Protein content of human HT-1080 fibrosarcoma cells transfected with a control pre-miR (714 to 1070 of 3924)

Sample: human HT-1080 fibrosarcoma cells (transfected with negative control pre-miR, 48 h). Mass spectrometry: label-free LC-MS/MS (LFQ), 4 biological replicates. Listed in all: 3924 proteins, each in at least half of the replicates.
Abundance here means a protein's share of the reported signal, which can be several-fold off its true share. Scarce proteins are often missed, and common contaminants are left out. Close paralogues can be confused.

Rank	Symbol	Accession	Name	Share (%)
714	TARDBP	Q13148	TAR DNA-binding protein 43	0.025
715	LYRM7	Q5U5X0	Complex III assembly factor LYRM7	0.025
716	MCM4	P33991	DNA replication licensing factor MCM4	0.025
717	HNRNPR	O43390	Heterogeneous nuclear ribonucleoprotein R	0.025
718	NAP1L4	Q99733	Nucleosome assembly protein 1-like 4	0.025
719	TPD52L2	O43399	Tumor protein D54	0.025
720	COPS8	Q99627	COP9 signalosome complex subunit 8	0.025
721	SF3B1	O75533	Splicing factor 3B subunit 1	0.025
722	SRPRA	P08240	Signal recognition particle receptor subunit alpha	0.025
723	RPAP1	Q9BWH6	RNA polymerase II-associated protein 1	0.025
724	VAPA	Q9P0L0	Vesicle-associated membrane protein-associated protein A	0.025
725	UBE2M	P61081	NEDD8-conjugating enzyme Ubc12	0.025
726	CSNK2A1/CSNK2A3	P68400	Casein kinase II subunit alpha	0.025
727	STRBP	Q96SI9	Spermatid perinuclear RNA-binding protein	0.025
728	BAX	Q07812	Apoptosis regulator BAX	0.025
729	RBBP7	Q16576	Histone-binding protein RBBP7	0.025
730	LRPPRC	P42704	Leucine-rich PPR motif-containing protein, mitochondrial	0.025
731	HDLBP	Q00341	Vigilin	0.025
732	CTPS1	P17812	CTP synthase 1	0.025
733	SF3B3	Q15393	Splicing factor 3B subunit 3	0.025
734	PPL	O60437	Periplakin	0.025
735	SNRNP70	P08621	U1 small nuclear ribonucleoprotein 70 kDa	0.024
736	TMX1	Q9H3N1	Thioredoxin-related transmembrane protein 1	0.024
737	SNU13	P55769	NHP2-like protein 1	0.024
738	G3BP2	Q9UN86	Ras GTPase-activating protein-binding protein 2	0.024
739	PAFAH1B1	P43034	Platelet-activating factor acetylhydrolase IB subunit beta	0.024
740	FKBP4	Q02790	Peptidyl-prolyl cis-trans isomerase FKBP4	0.024
741	PFN2	P35080	Profilin-2	0.024
742	MSH6	P52701	DNA mismatch repair protein Msh6	0.024
743	NDUFB9	Q9Y6M9	NADH dehydrogenase [ubiquinone] 1 beta subcomplex subunit 9	0.024
744	CMPK1	P30085	UMP-CMP kinase	0.024
745	NDUFB11	Q9NX14	NADH dehydrogenase [ubiquinone] 1 beta subcomplex subunit 11, mitochondrial	0.024
746	DDX19A/DDX19B	Q9NUU7	ATP-dependent RNA helicase DDX19A	0.024
747	COMT	P21964	Catechol O-methyltransferase	0.024
748	ARL6IP1	Q15041	ADP-ribosylation factor-like protein 6-interacting protein 1	0.024
749	LMAN2	Q12907	Vesicular integral-membrane protein VIP36	0.024
750	INTS3	Q68E01	Integrator complex subunit 3	0.024
751	PDCD6	O75340	Programmed cell death protein 6	0.024
752	SCD	O00767	Stearoyl-CoA desaturase	0.024
753	LIMA1	Q9UHB6	LIM domain and actin-binding protein 1	0.024
754	FKBP1A	P62942	Peptidyl-prolyl cis-trans isomerase FKBP1A	0.024
755	DDX17	Q92841	Probable ATP-dependent RNA helicase DDX17	0.024
756	UBA2	Q9UBT2	SUMO-activating enzyme subunit 2	0.024
757	ITGA5	P08648	Integrin alpha-5	0.024
758	DDX18	Q9NVP1	ATP-dependent RNA helicase DDX18	0.024
759	IDI1	Q13907	Isopentenyl-diphosphate Delta-isomerase 1	0.024
760	FXR1	P51114	RNA-binding protein FXR1	0.024
761	SNRPF	P62306	Small nuclear ribonucleoprotein F	0.024
762	LMAN1	P49257	Protein ERGIC-53	0.024
763	WARS1	P23381	Tryptophan--tRNA ligase, cytoplasmic	0.024
764	MVP	Q14764	Major vault protein	0.024
765	RBM3	P98179	RNA-binding protein 3	0.024
766	RTCB	Q9Y3I0	RNA-splicing ligase RtcB homolog	0.024
767	VARS1	P26640	Valine--tRNA ligase	0.023
768	LYPLA2	O95372	Acyl-protein thioesterase 2	0.023
769	HPRT1	P00492	Hypoxanthine-guanine phosphoribosyltransferase	0.023
770	APRT	P07741	Adenine phosphoribosyltransferase	0.023
771	UBAP2L	Q14157	Ubiquitin-associated protein 2-like	0.023
772	NAA15	Q9BXJ9	N-alpha-acetyltransferase 15, NatA auxiliary subunit	0.023
773	PABPC4	Q13310	Polyadenylate-binding protein 4	0.023
774	TSN	Q15631	Translin	0.023
775	PAK2	Q13177	Serine/threonine-protein kinase PAK 2	0.023
776	PSMD8	P48556	26S proteasome non-ATPase regulatory subunit 8	0.023
777	DAZAP1	Q96EP5	DAZ-associated protein 1	0.023
778	CLIP1	P30622	CAP-Gly domain-containing linker protein 1	0.023
779	IFITM3/IFITM1/IFITM2	Q01628	Interferon-induced transmembrane protein 3	0.023
780	TOMM70	O94826	Mitochondrial import receptor subunit TOM70	0.023
781	EXOSC10	Q01780	Exosome complex component 10	0.023
782	IGF2BP2	Q9Y6M1	Insulin-like growth factor 2 mRNA-binding protein 2	0.023
783	CDV3	Q9UKY7	Protein CDV3 homolog	0.023
784	COPG1	Q9Y678	Coatomer subunit gamma-1	0.023
785	KPNA3	O00505	Importin subunit alpha-4	0.023
786	RTN3	O95197	Reticulon-3	0.023
787	FARSB	Q9NSD9	Phenylalanine--tRNA ligase beta subunit	0.023
788	DDX6	P26196	Probable ATP-dependent RNA helicase DDX6	0.023
789	CPSF6	Q16630	Cleavage and polyadenylation specificity factor subunit 6	0.023
790	ACTL6A	O96019	Actin-like protein 6A	0.023
791	KPNA2	P52292	Importin subunit alpha-1	0.023
792	YARS1	P54577	Tyrosine--tRNA ligase, cytoplasmic	0.023
793	GNB2	P62879	Guanine nucleotide-binding protein G(I)/G(S)/G(T) subunit beta-2	0.023
794	TFG	Q92734	Protein TFG	0.023
795	ARCN1	P48444	Coatomer subunit delta	0.023
796	VBP1	P61758	Prefoldin subunit 3	0.022
797	PLOD2	O00469	Procollagen-lysine,2-oxoglutarate 5-dioxygenase 2	0.022
798	CPNE1	Q99829	Copine-1	0.022
799	CDK2	P24941	Cyclin-dependent kinase 2	0.022
800	GOT1	P17174	Aspartate aminotransferase, cytoplasmic	0.022
801	NOP56	O00567	Nucleolar protein 56	0.022
802	RPL22L1	Q6P5R6	Ribosomal protein eL22-like	0.022
803	RAD23B	P54727	UV excision repair protein RAD23 homolog B	0.022
804	ATP6V1A	P38606	V-type proton ATPase catalytic subunit A	0.022
805	VAMP3	Q15836	Vesicle-associated membrane protein 3	0.022
806	CSNK2B	P67870	Casein kinase II subunit beta	0.022
807	PRMT5	O14744	Protein arginine N-methyltransferase 5	0.022
808	COPB2	P35606	Coatomer subunit beta'	0.022
809	NUP98	P52948	Nuclear pore complex protein Nup98-Nup96	0.022
810	STOML2	Q9UJZ1	Stomatin-like protein 2, mitochondrial	0.022
811	FUBP1	Q96AE4	Far upstream element-binding protein 1	0.022
812	GSR	P00390	Glutathione reductase, mitochondrial	0.022
813	H1-10	Q92522	Histone H1.10	0.022
814	GCN1	Q92616	Stalled ribosome sensor GCN1	0.022
815	MRPL12	P52815	Large ribosomal subunit protein bL12m	0.022
816	PRDX2	P32119	Peroxiredoxin-2	0.022
817	TBC1D13	Q9NVG8	TBC1 domain family member 13	0.022
818	SCARB2	Q14108	Lysosome membrane protein 2	0.022
819	COPE	O14579	Coatomer subunit epsilon	0.022
820	ALDH9A1	P49189	4-trimethylaminobutyraldehyde dehydrogenase	0.022
821	SPAG7	O75391	Sperm-associated antigen 7	0.022
822	AKR1A1	P14550	Aldo-keto reductase family 1 member A1	0.022
823	ATL3	Q6DD88	Atlastin-3	0.022
824	AKR1B1	P15121	Aldo-keto reductase family 1 member B1	0.021
825	USP14	P54578	Ubiquitin carboxyl-terminal hydrolase 14	0.021
826	PYGL	P06737	Glycogen phosphorylase, liver form	0.021
827	NNMT	P40261	Nicotinamide N-methyltransferase	0.021
828	TMED2	Q15363	Transmembrane emp24 domain-containing protein 2	0.021
829	EFTUD2	Q15029	116 kDa U5 small nuclear ribonucleoprotein component	0.021
830	CAPZA2	P47755	F-actin-capping protein subunit alpha-2	0.021
831	IDH3A	P50213	Isocitrate dehydrogenase [NAD] subunit alpha, mitochondrial	0.021
832	TMEM43	Q9BTV4	Transmembrane protein 43	0.021
833	DSG2	Q14126	Desmoglein-2	0.021
834	HEXB	P07686	Beta-hexosaminidase subunit beta	0.021
835	UGGT1	Q9NYU2	UDP-glucose:glycoprotein glucosyltransferase 1	0.021
836	EIF2A	Q9BY44	Eukaryotic translation initiation factor 2A	0.021
837	TMED7	Q9Y3B3	Transmembrane emp24 domain-containing protein 7	0.021
838	MCM3	P25205	DNA replication licensing factor MCM3	0.021
839	PPP1R14B	Q96C90	Protein phosphatase 1 regulatory subunit 14B	0.021
840	PPP1CA	P62136	Serine/threonine-protein phosphatase PP1-alpha catalytic subunit	0.021
841	RTRAF	Q9Y224	RNA transcription, translation and transport factor protein	0.021
842	MCM2	P49736	DNA replication licensing factor MCM2	0.021
843	EPB41L3	Q9Y2J2	Band 4.1-like protein 3	0.021
844	DLST	P36957	Dihydrolipoyllysine-residue succinyltransferase component of 2-oxoglutarate dehydrogenase complex, mitochondrial	0.021
845	PSPC1	Q8WXF1	Paraspeckle component 1	0.021
846	DDX1	Q92499	ATP-dependent RNA helicase DDX1	0.021
847	EFHD2	Q96C19	EF-hand domain-containing protein D2	0.021
848	RBM39	Q14498	RNA-binding protein 39	0.021
849	PDCD6IP	Q8WUM4	Programmed cell death 6-interacting protein	0.021
850	ADSL	P30566	Adenylosuccinate lyase	0.021
851	PITPNB	P48739	Phosphatidylinositol transfer protein beta isoform	0.021
852	HDAC2	Q92769	Histone deacetylase 2	0.021
853	LYPLA1	O75608	Acyl-protein thioesterase 1	0.021
854	FARSA	Q9Y285	Phenylalanine--tRNA ligase alpha subunit	0.021
855	MYL6	P60660	Myosin light polypeptide 6	0.021
856	TIMM44	O43615	Mitochondrial import inner membrane translocase subunit TIM44	0.021
857	COPS2	P61201	COP9 signalosome complex subunit 2	0.021
858	COX20	Q5RI15	Cytochrome c oxidase assembly protein COX20, mitochondrial	0.021
859	SRSF5	Q13243	Serine/arginine-rich splicing factor 5	0.021
860	CALD1	Q05682	Caldesmon	0.021
861	LETM1	O95202	Mitochondrial proton/calcium exchanger protein	0.021
862	SLC16A3	O15427	Monocarboxylate transporter 4	0.021
863	SQSTM1	Q13501	Sequestosome-1	0.02
864	MCM6	Q14566	DNA replication licensing factor MCM6	0.02
865	CD99	P14209	CD99 antigen	0.02
866	SPCS2	Q15005	Signal peptidase complex subunit 2	0.02
867	SMARCC1	Q92922	SWI/SNF complex subunit SMARCC1	0.02
868	DPYSL3	Q14195	Dihydropyrimidinase-related protein 3	0.02
869	RALY	Q9UKM9	RNA-binding protein Raly	0.02
870	SEMA4B	Q9NPR2	Semaphorin-4B	0.02
871	PFAS	O15067	Phosphoribosylformylglycinamidine synthase	0.02
872	ACO2	Q99798	Aconitate hydratase, mitochondrial	0.02
873	ACO1	P21399	Cytoplasmic aconitate hydratase	0.02
874	RCC2	Q9P258	Protein RCC2	0.02
875	PPP1CC	P36873	Serine/threonine-protein phosphatase PP1-gamma catalytic subunit	0.02
876	ACTL8	Q9H568	Actin-like protein 8	0.02
877	SBDS	Q9Y3A5	Ribosome maturation protein SBDS	0.02
878	TOMM20	Q15388	Mitochondrial import receptor subunit TOM20 homolog	0.02
879	ZNF207	O43670	BUB3-interacting and GLEBS motif-containing protein ZNF207	0.02
880	NUDT21	O43809	Cleavage and polyadenylation specificity factor subunit 5	0.02
881	TECR	Q9NZ01	Very-long-chain enoyl-CoA reductase	0.02
882	CYC1	P08574	Cytochrome c1, heme protein, mitochondrial	0.02
883	ASL	P04424	Argininosuccinate lyase	0.02
884	NAPA	P54920	Alpha-soluble NSF attachment protein	0.02
885	RPF2	Q9H7B2	Ribosome production factor 2 homolog	0.02
886	NCSTN	Q92542	Nicastrin	0.02
887	GNPDA1	P46926	Glucosamine-6-phosphate deaminase 1	0.02
888	DYNC1LI1	Q9Y6G9	Cytoplasmic dynein 1 light intermediate chain 1	0.02
889	MMP14	P50281	Matrix metalloproteinase-14	0.02
890	SFXN1	Q9H9B4	Sideroflexin-1	0.02
891	STT3A	P46977	Dolichyl-diphosphooligosaccharide--protein glycosyltransferase subunit STT3A	0.02
892	SNRPA1	P09661	U2 small nuclear ribonucleoprotein A'	0.02
893	QARS1	P47897	Glutamine--tRNA ligase	0.02
894	API5	Q9BZZ5	Apoptosis inhibitor 5	0.02
895	UCK2	Q9BZX2	Uridine-cytidine kinase 2	0.02
896	USP5	P45974	Ubiquitin carboxyl-terminal hydrolase 5	0.02
897	SF1	Q15637	Splicing factor 1	0.019
898	SLC16A1	P53985	Monocarboxylate transporter 1	0.019
899	RRBP1	Q9P2E9	Ribosome-binding protein 1	0.019
900	SARNP	P82979	SAP domain-containing ribonucleoprotein	0.019
901	TFAM	Q00059	Transcription factor A, mitochondrial	0.019
902	RNF20	Q5VTR2	E3 ubiquitin-protein ligase BRE1A	0.019
903	GALE	Q14376	UDP-glucose 4-epimerase	0.019
904	XPO5	Q9HAV4	Exportin-5	0.019
905	TOMM34	Q15785	Mitochondrial import receptor subunit TOM34	0.019
906	BID	P55957	BH3-interacting domain death agonist	0.019
907	TWF1	Q12792	Twinfilin-1	0.019
908	TAF15	Q92804	TATA-binding protein-associated factor 2N	0.019
909	KTN1	Q86UP2	Kinectin	0.019
910	LTA4H	P09960	Leukotriene A-4 hydrolase	0.019
911	MME	P08473	Neprilysin	0.019
912	RAB6A	P20340	Ras-related protein Rab-6A	0.019
913	FUBP3	Q96I24	Far upstream element-binding protein 3	0.019
914	PGRMC1	O00264	Membrane-associated progesterone receptor component 1	0.019
915	NAA50	Q9GZZ1	N-alpha-acetyltransferase 50	0.019
916	EPHA2	P29317	Ephrin type-A receptor 2	0.019
917	SNRPB2	P08579	U2 small nuclear ribonucleoprotein B''	0.019
918	DTYMK	P23919	Thymidylate kinase	0.019
919	TM9SF3	Q9HD45	Transmembrane 9 superfamily member 3	0.019
920	SPTAN1	Q13813	Spectrin alpha chain, non-erythrocytic 1	0.019
921	MYOF	Q9NZM1	Myoferlin	0.019
922	PPP3CA	Q08209	Protein phosphatase 3 catalytic subunit alpha	0.019
923	PPP1R7	Q15435	Protein phosphatase 1 regulatory subunit 7	0.019
924	SF3B4	Q15427	Splicing factor 3B subunit 4	0.019
925	NPEPPS	P55786	Puromycin-sensitive aminopeptidase	0.019
926	CORO1B	Q9BR76	Coronin-1B	0.019
927	TRIM25	Q14258	E3 ubiquitin/ISG15 ligase TRIM25	0.019
928	SMAP	O00193	Small acidic protein	0.019
929	BTF3L4	Q96K17	Transcription factor BTF3 homolog 4	0.019
930	NUP133	Q8WUM0	Nuclear pore complex protein Nup133	0.019
931	IMMT	Q16891	MICOS complex subunit MIC60	0.019
932	GGH	Q92820	Gamma-glutamyl hydrolase	0.019
933	PCMT1	P22061	Protein-L-isoaspartate(D-aspartate) O-methyltransferase	0.019
934	CLPB	Q9H078	Mitochondrial disaggregase	0.018
935	AK2	P54819	Adenylate kinase 2, mitochondrial	0.018
936	VPS35	Q96QK1	Vacuolar protein sorting-associated protein 35	0.018
937	TOMM40	O96008	Mitochondrial import receptor subunit TOM40 homolog	0.018
938	RPA2	P15927	Replication protein A 32 kDa subunit	0.018
939	ACSL3	O95573	Fatty acid CoA ligase Acsl3	0.018
940	AP1B1	Q10567	AP-1 complex subunit beta-1	0.018
941	RAP2B	P61225	Ras-related protein Rap-2b	0.018
942	GLUD1/GLUD2	P00367	Glutamate dehydrogenase 1, mitochondrial	0.018
943	COPS3	Q9UNS2	COP9 signalosome complex subunit 3	0.018
944	SUCLG1	P53597	Succinate--CoA ligase [ADP/GDP-forming] subunit alpha, mitochondrial	0.018
945	SON	P18583	Protein SON	0.018
946	KIF5B	P33176	Kinesin-1 heavy chain	0.018
947	SNRPG/SNRPGP15	P62308	Small nuclear ribonucleoprotein G	0.018
948	LUC7L3	O95232	Luc7-like protein 3	0.018
949	DNAJC8	O75937	DnaJ homolog subfamily C member 8	0.018
950	ARFIP1	P53367	Arfaptin-1	0.018
951	PAFAH1B3	Q15102	Platelet-activating factor acetylhydrolase IB subunit alpha1	0.018
952	HMGB3	O15347	High mobility group protein B3	0.018
953	NAA10	P41227	N-alpha-acetyltransferase 10	0.018
954	UQCRC1	P31930	Cytochrome b-c1 complex subunit 1, mitochondrial	0.018
955	CTTN	Q14247	Src substrate cortactin	0.018
956	HADHB	P55084	Trifunctional enzyme subunit beta, mitochondrial	0.018
957	RPLP1	P05386	Large ribosomal subunit protein P1	0.018
958	NANS	Q9NR45	N-acetylneuraminate-9-phosphate synthase	0.018
959	PRPS2	P11908	Ribose-phosphate pyrophosphokinase 2	0.018
960	CBR3	O75828	Carbonyl reductase [NADPH] 3	0.018
961	MAPK1	P28482	Mitogen-activated protein kinase 1	0.018
962	ADSS2	P30520	Adenylosuccinate synthetase isozyme 2	0.018
963	AP2B1	P63010	AP-2 complex subunit beta	0.018
964	TOP2B	Q02880	DNA topoisomerase 2-beta	0.018
965	IGF2BP3	O00425	Insulin-like growth factor 2 mRNA-binding protein 3	0.018
966	RBBP4	Q09028	Histone-binding protein RBBP4	0.018
967	SLFN5	Q08AF3	Schlafen family member 5	0.018
968	MT-CO2	P00403	Cytochrome c oxidase subunit 2	0.018
969	VAPB	O95292	Vesicle-associated membrane protein-associated protein B/C	0.018
970	CAMK2G/CAMK2B	Q13555	Calcium/calmodulin-dependent protein kinase type II subunit gamma	0.018
971	ANXA7	P20073	Annexin A7	0.018
972	GAR1	Q9NY12	H/ACA ribonucleoprotein complex subunit 1	0.018
973	RECQL	P46063	ATP-dependent DNA helicase Q1	0.018
974	EIF4G2	P78344	Eukaryotic translation initiation factor 4 gamma 2	0.018
975	AGPS	O00116	Alkyldihydroxyacetonephosphate synthase, peroxisomal	0.017
976	GNAI3	P08754	Guanine nucleotide-binding protein G(i) subunit alpha-3	0.017
977	SNRPC	P09234	U1 small nuclear ribonucleoprotein C	0.017
978	INTS5	Q6P9B9	Integrator complex subunit 5	0.017
979	MCTS1	Q9ULC4	Malignant T-cell-amplified sequence 1	0.017
980	MAP1B	P46821	Microtubule-associated protein 1B	0.017
981	SF3A3	Q12874	Splicing factor 3A subunit 3	0.017
982	TEX10	Q9NXF1	Testis-expressed protein 10	0.017
983	ETFB	P38117	Electron transfer flavoprotein subunit beta	0.017
984	EEF1E1	O43324	Eukaryotic translation elongation factor 1 epsilon-1	0.017
985	SH3KBP1	Q96B97	SH3 domain-containing kinase-binding protein 1	0.017
986	CMBL	Q96DG6	Carboxymethylenebutenolidase homolog	0.017
987	ANXA11	P50995	Annexin A11	0.017
988	GNPNAT1	Q96EK6	Glucosamine 6-phosphate N-acetyltransferase	0.017
989	PSIP1	O75475	PC4 and SFRS1-interacting protein	0.017
990	FHL1	Q13642	Four and a half LIM domains protein 1	0.017
991	GET3	O43681	ATPase GET3	0.017
992	PRDX5	P30044	Peroxiredoxin-5, mitochondrial	0.017
993	TTLL12	Q14166	Tubulin--tyrosine ligase-like protein 12	0.017
994	FHL2	Q14192	Four and a half LIM domains protein 2	0.017
995	SRRM2	Q9UQ35	Serine/arginine repetitive matrix protein 2	0.017
996	SRRM1	Q8IYB3	Serine/arginine repetitive matrix protein 1	0.017
997	STT3B	Q8TCJ2	Dolichyl-diphosphooligosaccharide--protein glycosyltransferase subunit STT3B	0.017
998	BRIX1	Q8TDN6	Ribosome biogenesis protein BRX1 homolog	0.017
999	TOMM7	Q9P0U1	Mitochondrial import receptor subunit TOM7 homolog	0.017
1000	GBE1	Q04446	1,4-alpha-glucan-branching enzyme	0.017
1001	S100A8	P05109	Protein S100-A8	0.017
1002	MTCH2	Q9Y6C9	Mitochondrial carrier homolog 2	0.017
1003	PDCD10	Q9BUL8	Programmed cell death protein 10	0.017
1004	S100A13	Q99584	Protein S100-A13	0.017
1005	ELOVL5	Q9NYP7	Very long chain fatty acid elongase 5	0.017
1006	AKT1	P31749	RAC-alpha serine/threonine-protein kinase	0.017
1007	GRWD1	Q9BQ67	Glutamate-rich WD repeat-containing protein 1	0.017
1008	NOLC1	Q14978	Nucleolar and coiled-body phosphoprotein 1	0.017
1009	COPZ1	P61923	Coatomer subunit zeta-1	0.017
1010	DNMT1	P26358	DNA (cytosine-5)-methyltransferase 1	0.017
1011	EMD	P50402	Emerin	0.017
1012	TRIP6	Q15654	Thyroid receptor-interacting protein 6	0.017
1013	RNPS1	Q15287	RNA-binding protein with serine-rich domain 1	0.017
1014	RAB21	Q9UL25	Ras-related protein Rab-21	0.017
1015	CELF1	Q92879	CUGBP Elav-like family member 1	0.017
1016	RBM28	Q9NW13	RNA-binding protein 28	0.017
1017	CHCHD3	Q9NX63	MICOS complex subunit MIC19	0.016
1018	SNRNP200	O75643	U5 small nuclear ribonucleoprotein 200 kDa helicase	0.016
1019	THRAP3	Q9Y2W1	Thyroid hormone receptor-associated protein 3	0.016
1020	ALDH7A1	P49419	Alpha-aminoadipic semialdehyde dehydrogenase	0.016
1021	ELOC	Q15369	Elongin-C	0.016
1022	CAPN1	P07384	Calpain-1 catalytic subunit	0.016
1023	MAP7D3	Q8IWC1	MAP7 domain-containing protein 3	0.016
1024	MAP4K4	O95819	Mitogen-activated protein kinase kinase kinase kinase 4	0.016
1025	GRSF1	Q12849	G-rich sequence factor 1	0.016
1026	CIAPIN1	Q6FI81	Anamorsin	0.016
1027	CNIH1	O95406	Protein cornichon homolog 1	0.016
1028	OTUB1	Q96FW1	Ubiquitin thioesterase OTUB1	0.016
1029	GTF2F2	P13984	General transcription factor IIF subunit 2	0.016
1030	CAD	P27708	Multifunctional protein CAD	0.016
1031	HSD17B12	Q53GQ0	Very-long-chain 3-oxoacyl-CoA reductase	0.016
1032	BRCC3	P46736	Lys-63-specific deubiquitinase BRCC36	0.016
1033	CBX5	P45973	Chromobox protein homolog 5	0.016
1034	ENOPH1	Q9UHY7	Enolase-phosphatase E1	0.016
1035	FAF2	Q96CS3	FAS-associated factor 2	0.016
1036	HPCAL1/HPCA	P37235	Hippocalcin-like protein 1	0.016
1037	TOP2A	P11388	DNA topoisomerase 2-alpha	0.016
1038	MRTO4	Q9UKD2	mRNA turnover protein 4 homolog	0.016
1039	GYG1	P46976	Glycogenin-1	0.016
1040	SRP54	P61011	Signal recognition particle subunit SRP54	0.016
1041	MYO1B	O43795	Unconventional myosin-Ib	0.016
1042	RHEB	Q15382	GTP-binding protein Rheb	0.016
1043	MBNL1	Q9NR56	Muscleblind-like protein 1	0.016
1044	XRN2	Q9H0D6	5'-3' exoribonuclease 2	0.016
1045	RER1	O15258	Protein RER1	0.016
1046	ITPR3	Q14573	Inositol 1,4,5-trisphosphate-gated calcium channel ITPR3	0.016
1047	TBCA	O75347	Tubulin-specific chaperone A	0.016
1048	PDLIM7	Q9NR12	PDZ and LIM domain protein 7	0.016
1049	SGTA	O43765	Small glutamine-rich tetratricopeptide repeat-containing protein alpha	0.016
1050	ATP5MG	O75964	ATP synthase F(0) complex subunit g, mitochondrial	0.016
1051	AP2M1	Q96CW1	AP-2 complex subunit mu	0.016
1052	EDF1	O60869	Endothelial differentiation-related factor 1	0.016
1053	WASF2	Q9Y6W5	Actin-binding protein WASF2	0.016
1054	CGGBP1	Q9UFW8	CGG triplet repeat-binding protein 1	0.016
1055	ZRANB2	O95218	Zinc finger Ran-binding domain-containing protein 2	0.016
1056	RAP2C/RAP2A	Q9Y3L5	Ras-related protein Rap-2c	0.016
1057	RAB13	P51153	Ras-related protein Rab-13	0.016
1058	PEPD	P12955	Xaa-Pro dipeptidase	0.016
1059	ESYT1	Q9BSJ8	Extended synaptotagmin-1	0.016
1060	ADK	P55263	Adenosine kinase	0.016
1061	AK1	P00568	Adenylate kinase isoenzyme 1	0.016
1062	CARS1	P49589	Cysteine--tRNA ligase, cytoplasmic	0.016
1063	MTHFD2	P13995	Bifunctional methylenetetrahydrofolate dehydrogenase/cyclohydrolase, mitochondrial	0.016
1064	VASP	P50552	Vasodilator-stimulated phosphoprotein	0.016
1065	CDC123	O75794	Translation initiation factor eIF2 assembly protein	0.016
1066	BAG2	O95816	BAG family molecular chaperone regulator 2	0.016
1067	RALA	P11233	Ras-related protein Ral-A	0.016
1068	RAB35	Q15286	Ras-related protein Rab-35	0.016
1069	RLIG1	Q8N999	RNA ligase 1	0.016
1070	MCU	Q8NE86	Calcium uniporter protein, mitochondrial	0.016